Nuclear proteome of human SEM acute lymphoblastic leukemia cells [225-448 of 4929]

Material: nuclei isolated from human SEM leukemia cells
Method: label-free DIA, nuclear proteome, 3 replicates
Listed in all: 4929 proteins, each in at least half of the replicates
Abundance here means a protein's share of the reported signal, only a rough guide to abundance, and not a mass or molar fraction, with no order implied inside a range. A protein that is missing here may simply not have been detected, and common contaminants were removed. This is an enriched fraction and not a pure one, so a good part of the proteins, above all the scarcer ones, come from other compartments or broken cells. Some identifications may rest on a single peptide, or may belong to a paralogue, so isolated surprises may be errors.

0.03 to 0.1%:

| Gene name | Description | Known location |
| --- | --- | --- |
| ABCE1 | ATP-binding cassette sub-family E member 1 | cytoplasm and mitochondrion |
| ABCF1 | ATP-binding cassette sub-family F member 1 | cytoplasm and nucleus |
| ACAT1 | Acetyl-CoA acetyltransferase, mitochondrial | mitochondrion |
| ACTBL2 | Beta-actin-like protein 2 | cytoplasm and cytoskeleton |
| ACTL6A | Actin-like protein 6A | nucleus |
| ADAM10 | Disintegrin and metalloproteinase domain-containing protein 10 | cell membrane and Golgi |
| ADNP | Activity-dependent neuroprotector homeobox protein | nucleus and chromosome |
| AIFM1 | Apoptosis-inducing factor 1, mitochondrial | mitochondrion and cytoplasm |
| ANXA6 | Annexin A6 | cytoplasm and melanosome |
| ARID1A | AT-rich interactive domain-containing protein 1A | nucleus |
| ARID1B | AT-rich interactive domain-containing protein 1B | nucleus |
| ARL6IP6 | ADP-ribosylation factor-like protein 6-interacting protein 6 | nucleus |
| ATAD3A | ATPase family AAA domain-containing protein 3A | mitochondrion |
| BRD4 | Bromodomain-containing protein 4 | nucleus and chromosome |
| BSG | Basigin | melanosome and cell membrane |
| CAND1 | Cullin-associated NEDD8-dissociated protein 1 | cytoplasm and nucleus |
| CAPZB | F-actin-capping protein subunit beta | cytoplasm and cytoskeleton |
| CBFB | Core-binding factor subunit beta | nucleus |
| CBX5 | Chromobox protein homolog 5 | nucleus and chromosome |
| CCAR1 | Cell division cycle and apoptosis regulator protein 1 | cytoplasm and perinuclear region |
| CD2BP2 | CD2 antigen cytoplasmic tail-binding protein 2 | cytoplasm and nucleus |
| CDK1 | Cyclin-dependent kinase 1 | nucleus and cytoplasm |
| CDK2 | Cyclin-dependent kinase 2 | cytoplasm and cytoskeleton |
| CELF2 | CUGBP Elav-like family member 2 | nucleus and cytoplasm |
| CGGBP1 | CGG triplet repeat-binding protein 1 | nucleus |
| CHCHD3 | MICOS complex subunit MIC19 | mitochondrion and cytoplasm |
| CHERP | Calcium homeostasis endoplasmic reticulum protein | cytoplasm and perinuclear region |
| CHTOP | Chromatin target of PRMT1 protein | nucleus and nucleolus |
| CKS1B | Cyclin-dependent kinases regulatory subunit 1 |  |
| CLTC | Clathrin heavy chain 1 | cytoplasmic vesicle membrane and membrane |
| COQ6 | Ubiquinone biosynthesis monooxygenase COQ6, mitochondrial | mitochondrion and Golgi |
| COX5A | Cytochrome c oxidase subunit 5A, mitochondrial | mitochondrion |
| COX6B1 | Cytochrome c oxidase subunit 6B1 | mitochondrion |
| COX7A2 | Cytochrome c oxidase subunit 7A2, mitochondrial | mitochondrion |
| CPSF1 | Cleavage and polyadenylation specificity factor subunit 1 | nucleus and nucleoplasm |
| CSTF1 | Cleavage stimulation factor subunit 1 | nucleus |
| CSTF2 | Cleavage stimulation factor subunit 2 | nucleus |
| CSTF3 | Cleavage stimulation factor subunit 3 | nucleus |
| CTBP2 | C-terminal-binding protein 2 | nucleus and synapse |
| CWC15 | Spliceosome-associated protein CWC15 homolog | nucleus |
| CYC1 | Cytochrome c1, heme protein, mitochondrial | mitochondrion |
| DBN1 | Drebrin | cytoplasm and cell projection |
| DDB1 | DNA damage-binding protein 1 | cytoplasm and nucleus |
| DDX1 | ATP-dependent RNA helicase DDX1 | nucleus and cytoplasm |
| DDX23 | Probable ATP-dependent RNA helicase DDX23 | nucleus and chromosome |
| DDX39A | ATP-dependent RNA helicase DDX39A | nucleus and cytoplasm |
| DDX39B | Spliceosome RNA helicase DDX39B | nucleus and cytoplasm |
| DDX46 | Probable ATP-dependent RNA helicase DDX46 | nucleus and cajal body |
| DECR1 | 2,4-dienoyl-CoA reductase [(3E)-enoyl-CoA-producing], mitochondrial | mitochondrion |
| DERPC | Decreased expression in renal and prostate cancer protein | nucleus |
| DNAJC8 | DnaJ homolog subfamily C member 8 | nucleus |
| DPF2 | Zinc finger protein ubi-d4 | nucleus and cytoplasm |
| DRG1 | Developmentally-regulated GTP-binding protein 1 | nucleus and cytoplasm |
| DYNC1H1 | Cytoplasmic dynein 1 heavy chain 1 | cytoplasm and cytoskeleton |
| EBP | 3-beta-hydroxysteroid-Delta(8),Delta(7)-isomerase | endoplasmic reticulum and nucleus |
| EDF1 | Endothelial differentiation-related factor 1 | cytoplasm and nucleus |
| EEF1B2 | Elongation factor 1-beta |  |
| EFTUD2 | 116 kDa U5 small nuclear ribonucleoprotein component | nucleus |
| EIF2S1 | Eukaryotic translation initiation factor 2 subunit 1 | cytoplasm and stress granule |
| EIF3A | Eukaryotic translation initiation factor 3 subunit A | cytoplasm |
| EIF3D | Eukaryotic translation initiation factor 3 subunit D | cytoplasm |
| EIF4A2 | Eukaryotic initiation factor 4A-II |  |
| EIF4B | Eukaryotic translation initiation factor 4B |  |
| EIF4G2 | Eukaryotic translation initiation factor 4 gamma 2 |  |
| FAM120A | Constitutive coactivator of PPAR-gamma-like protein 1 | cytoplasm and cell membrane |
| FAM98B | Protein FAM98B | nucleus and cytoplasm |
| FEN1 | Flap endonuclease 1 | nucleus and nucleolus |
| FIP1L1 | Pre-mRNA 3'-end-processing factor FIP1 | nucleus |
| FKBP3 | Peptidyl-prolyl cis-trans isomerase FKBP3 | nucleus |
| G3BP1 | Ras GTPase-activating protein-binding protein 1 | cytoplasm and cytosol |
| GATAD2A | Transcriptional repressor p66-alpha | nucleus and chromosome |
| GATAD2B | Transcriptional repressor p66-beta | nucleus and chromosome |
| GCN1 | Stalled ribosome sensor GCN1 | cytoplasm |
| GHITM | Growth hormone-inducible transmembrane protein | mitochondrion |
| GLUD1 | Glutamate dehydrogenase 1, mitochondrial | mitochondrion and endoplasmic reticulum |
| GPX1 | Glutathione peroxidase 1 | cytoplasm and mitochondrion |
| HACD3 | Very-long-chain (3R)-3-hydroxyacyl-CoA dehydratase 3 | endoplasmic reticulum |
| HELLS | Lymphoid-specific helicase | nucleus |
| HK1 | Hexokinase-1 | mitochondrion and cytoplasm |
| HMGN1 | Non-histone chromosomal protein HMG-14 | nucleus and cytoplasm |
| HNRNPH2 | Heterogeneous nuclear ribonucleoprotein H2 | nucleus and nucleoplasm |
| HSD17B4 | Peroxisomal multifunctional enzyme type 2 | peroxisome |
| HSP90AA1 | Heat shock protein HSP 90-alpha | nucleus and cytoplasm |
| HSP90AB1 | Heat shock protein HSP 90-beta | cytoplasm and melanosome |
| HSPA9 | Stress-70 protein, mitochondrial | mitochondrion and nucleus |
| HSPD1 | 60 kDa heat shock protein, mitochondrial | mitochondrion |
| HTATSF1 | 17S U2 SnRNP complex component HTATSF1 | nucleus and chromosome |
| IK | Protein Red | nucleus and nucleoplasm |
| IMPDH2 | Inosine-5'-monophosphate dehydrogenase 2 | cytoplasm and nucleus |
| IRF2BP2 | Interferon regulatory factor 2-binding protein 2 | cytoplasm and nucleus |
| KPNB1 | Importin subunit beta-1 | cytoplasm and nucleus |
| LSP1 | Lymphocyte-specific protein 1 | cell membrane |
| MAP4 | Microtubule-associated protein 4 | cytoplasm and cytoskeleton |
| MAPRE1 | Microtubule-associated protein RP/EB family member 1 | cytoplasm and cytoskeleton |
| MAX | Protein max | nucleus and cell projection |
| MBD3 | Methyl-CpG-binding domain protein 3 | nucleus and chromosome |
| MCM4 | DNA replication licensing factor MCM4 | nucleus and chromosome |
| MDH2 | Malate dehydrogenase, mitochondrial | mitochondrion |
| MGST3 | Glutathione S-transferase 3, mitochondrial | mitochondrion |
| MNDA | Myeloid cell nuclear differentiation antigen | nucleus and cytoplasm |
| MPG | DNA-3-methyladenine glycosylase | cytoplasm and mitochondrion |
| MRPL12 | Large ribosomal subunit protein bL12m | mitochondrion |
| MSI2 | RNA-binding protein Musashi homolog 2 | cytoplasm |
| MTDH | Protein LYRIC | endoplasmic reticulum and nucleus |
| MTREX | Exosome RNA helicase MTR4 | nucleus and nucleoplasm |
| MYL6 | Myosin light polypeptide 6 |  |
| NACA |  |  |
| NCBP1 | Nuclear cap-binding protein subunit 1 | nucleus and cytoplasm |
| NCOA5 | Nuclear receptor coactivator 5 | nucleus |
| NDUFA13 | NADH dehydrogenase [ubiquinone] 1 alpha subcomplex subunit 13 | mitochondrion and nucleus |
| NDUFA4 | Cytochrome c oxidase subunit NDUFA4 | mitochondrion |
| NDUFA8 | NADH dehydrogenase [ubiquinone] 1 alpha subcomplex subunit 8 | mitochondrion |
| NDUFA9 | NADH dehydrogenase [ubiquinone] 1 alpha subcomplex subunit 9, mitochondrial | mitochondrion |
| NDUFB10 | NADH dehydrogenase [ubiquinone] 1 beta subcomplex subunit 10 | mitochondrion |
| NDUFB3 | NADH dehydrogenase [ubiquinone] 1 beta subcomplex subunit 3 | mitochondrion |
| NDUFB4 | NADH dehydrogenase [ubiquinone] 1 beta subcomplex subunit 4 | mitochondrion |
| NDUFS2 | NADH dehydrogenase [ubiquinone] iron-sulfur protein 2, mitochondrial | mitochondrion |
| NDUFS7 | NADH dehydrogenase [ubiquinone] iron-sulfur protein 7, mitochondrial | mitochondrion |
| NDUFS8 | NADH dehydrogenase [ubiquinone] iron-sulfur protein 8, mitochondrial | mitochondrion |
| NDUFV2 | NADH dehydrogenase [ubiquinone] flavoprotein 2, mitochondrial | mitochondrion |
| NDUFV3 | NADH dehydrogenase [ubiquinone] flavoprotein 3, mitochondrial | mitochondrion |
| NFYB | Nuclear transcription factor Y subunit beta | nucleus |
| NOP2 | 28S rRNA (cytosine(4447)-C(5))-methyltransferase | nucleus and nucleolus |
| NOSIP | Nitric oxide synthase-interacting protein | cytoplasm and nucleus |
| OCIAD1 | OCIA domain-containing protein 1 | endosome |
| PAX5 | Paired box protein Pax-5 | nucleus |
| PCNA | Proliferating cell nuclear antigen | nucleus |
| PDIA3 | Protein disulfide-isomerase A3 | endoplasmic reticulum and melanosome |
| PDIA6 | Protein disulfide-isomerase A6 | endoplasmic reticulum and cell membrane |
| PGAM5 | Serine/threonine-protein phosphatase PGAM5, mitochondrial | mitochondrion |
| PHB1 | Prohibitin 1 | mitochondrion and nucleus |
| PHF6 | PHD finger protein 6 | nucleus and nucleolus |
| PIN4 | Peptidyl-prolyl cis-trans isomerase NIMA-interacting 4 | nucleus and nucleolus |
| PKM | Pyruvate kinase PKM | cytoplasm and nucleus |
| PNN | Pinin | nucleus and cell junction |
| POLDIP3 | Polymerase delta-interacting protein 3 | nucleus and cytoplasm |
| PPIL4 | Peptidyl-prolyl cis-trans isomerase-like 4 | nucleus |
| PPP1CA | Serine/threonine-protein phosphatase PP1-alpha catalytic subunit | cytoplasm and nucleus |
| PTBP2 | Polypyrimidine tract-binding protein 2 | nucleus |
| PTBP3 | Polypyrimidine tract-binding protein 3 |  |
| PUF60 | Poly(U)-binding-splicing factor PUF60 | nucleus |
| PYCR2 | Pyrroline-5-carboxylate reductase 2 | cytoplasm and mitochondrion |
| QKI | KH domain-containing RNA-binding protein QKI | nucleus and cytoplasm |
| RBBP4 | Histone-binding protein RBBP4 | nucleus and chromosome |
| RBBP7 | Histone-binding protein RBBP7 | nucleus |
| RBM12 | RNA-binding protein 12 | nucleus |
| RBM25 | RNA-binding protein 25 | nucleus and cytoplasm |
| RBM39 | RNA-binding protein 39 | nucleus |
| RCC1 | Regulator of chromosome condensation | nucleus and chromosome |
| RNPS1 | RNA-binding protein with serine-rich domain 1 | nucleus and cytoplasm |
| RPA1 | Replication protein A 70 kDa DNA-binding subunit | nucleus and pml body |
| RPS14 | Small ribosomal subunit protein uS11 | cytoplasm and nucleus |
| RPS25 | Small ribosomal subunit protein eS25 | cytoplasm |
| RTCB | RNA-splicing ligase RtcB homolog | nucleus and cytoplasm |
| RTRAF | RNA transcription, translation and transport factor protein | nucleus and cytoplasm |
| RUVBL2 | RuvB-like 2 | nucleus and nucleoplasm |
| SAMM50 | Sorting and assembly machinery component 50 homolog | mitochondrion and cytoplasm |
| SART1 | U4/U6.U5 tri-snRNP-associated protein 1 | nucleus |
| SCML2 | Sex comb on midleg-like protein 2 | nucleus |
| SEC61B | Protein transport protein Sec61 subunit beta | endoplasmic reticulum |
| SEPTIN2 | Septin-2 | cytoplasm and cytoskeleton |
| SERF2 | Small EDRK-rich factor 2 |  |
| SF3A3 | Splicing factor 3A subunit 3 | nucleus |
| SF3B4 | Splicing factor 3B subunit 4 | nucleus |
| SF3B6 | Splicing factor 3B subunit 6 | nucleus |
| SIN3A | Paired amphipathic helix protein Sin3a | nucleus and nucleolus |
| SLC25A1 | Tricarboxylate transport protein, mitochondrial | mitochondrion |
| SLC25A11 | Mitochondrial 2-oxoglutarate/malate carrier protein | mitochondrion |
| SMARCA4 | SWI/SNF-related matrix-associated actin-dependent regulator of chromatin subfamily A member 4 | nucleus |
| SMARCA5 | SWI/SNF-related matrix-associated actin-dependent regulator of chromatin subfamily A member 5 | nucleus and chromosome |
| SMARCC2 | SWI/SNF complex subunit SMARCC2 | nucleus |
| SMC2 | Structural maintenance of chromosomes protein 2 | nucleus and cytoplasm |
| SMC4 | Structural maintenance of chromosomes protein 4 | nucleus and cytoplasm |
| SMU1 | WD40 repeat-containing protein SMU1 | cytoplasm and nucleus |
| SNRNP40 | U5 small nuclear ribonucleoprotein 40 kDa protein | nucleus |
| SNRPB2 | U2 small nuclear ribonucleoprotein B'' | nucleus |
| SPTAN1 | Spectrin alpha chain, non-erythrocytic 1 | cytoplasm and cytoskeleton |
| SPTBN1 | Spectrin beta chain, non-erythrocytic 1 | cytoplasm and cytoskeleton |
| SRRT | Serrate RNA effector molecule homolog | nucleus and nucleoplasm |
| SRSF10 | Serine/arginine-rich splicing factor 10 | nucleus and cytoplasm |
| SRSF5 | Serine/arginine-rich splicing factor 5 | nucleus |
| SSBP1 | Single-stranded DNA-binding protein, mitochondrial | mitochondrion |
| SSR4 | Translocon-associated protein subunit delta | endoplasmic reticulum |
| SSRP1 | FACT complex subunit SSRP1 | nucleus and nucleolus |
| STIP1 | Stress-induced-phosphoprotein 1 | cytoplasm and nucleus |
| STRBP | Spermatid perinuclear RNA-binding protein | cytoplasm |
| STT3A | Dolichyl-diphosphooligosaccharide--protein glycosyltransferase subunit STT3A | endoplasmic reticulum |
| STT3B | Dolichyl-diphosphooligosaccharide--protein glycosyltransferase subunit STT3B | endoplasmic reticulum |
| SUGP1 | SURP and G-patch domain-containing protein 1 | nucleus |
| SUN2 | SUN domain-containing protein 2 | nucleus and endosome membrane |
| SYNE1 | Nesprin-1 | nucleus and cytoplasm |
| TBL1XR1 | F-box-like/WD repeat-containing protein TBL1XR1 | nucleus |
| TCEA1 | Transcription elongation factor A protein 1 | nucleus |
| TCERG1 | Transcription elongation regulator 1 | nucleus |
| THRAP3 | Thyroid hormone receptor-associated protein 3 | nucleus and nucleoplasm |
| TIA1 | Cytotoxic granule associated RNA binding protein TIA1 | nucleus and cytoplasm |
| TIAL1 | Nucleolysin TIAR | nucleus and cytoplasm |
| TMA7 | Translation machinery-associated protein 7 |  |
| TOMM22 | Mitochondrial import receptor subunit TOM22 homolog | mitochondrion |
| TOMM40 | Mitochondrial import receptor subunit TOM40 homolog | mitochondrion |
| TOMM70 | Mitochondrial import receptor subunit TOM70 | mitochondrion |
| TPR | Nucleoprotein TPR | nucleus and nuclear pore complex |
| TUBB | Tubulin beta chain | cytoplasm and cytoskeleton |
| U2AF1 | Splicing factor U2AF 35 kDa subunit | nucleus |
| U2SURP | U2 snRNP-associated SURP motif-containing protein | nucleus |
| UBAP2L | Ubiquitin-associated protein 2-like | nucleus and chromosome |
| UPF1 | Regulator of nonsense transcripts 1 | cytoplasm and p-body |
| UQCR10 | Cytochrome b-c1 complex subunit 9 | mitochondrion |
| UQCRB | Cytochrome b-c1 complex subunit 7 | mitochondrion |
| UQCRFS1 | Cytochrome b-c1 complex subunit Rieske, mitochondrial | mitochondrion |
| USP39 | Ubiquitin carboxyl-terminal hydrolase 39 | nucleus |
| VCP | Transitional endoplasmic reticulum ATPase | cytoplasm and cytosol |
| VIM | Vimentin | cytoplasm and cytoskeleton |
| VPS35 | Vacuolar protein sorting-associated protein 35 | cytoplasm and membrane |
| WBP11 | WW domain-binding protein 11 | nucleus and cytoplasm |
| XRN2 | 5'-3' exoribonuclease 2 | nucleus and nucleolus |
| YBX3 | Y-box-binding protein 3 | cytoplasm and nucleus |
| YWHAB | 14-3-3 protein beta/alpha | cytoplasm and melanosome |
| YWHAZ | 14-3-3 protein zeta/delta | cytoplasm and melanosome |
| YY1 | Transcriptional repressor protein YY1 | nucleus |
| ZC3H4 | Zinc finger CCCH domain-containing protein 4 | chromosome |
| ZFR | Zinc finger RNA-binding protein | nucleus and cytoplasm |
| ZNF326 | DBIRD complex subunit ZNF326 | nucleus |
| ZRANB2 | Zinc finger Ran-binding domain-containing protein 2 | nucleus |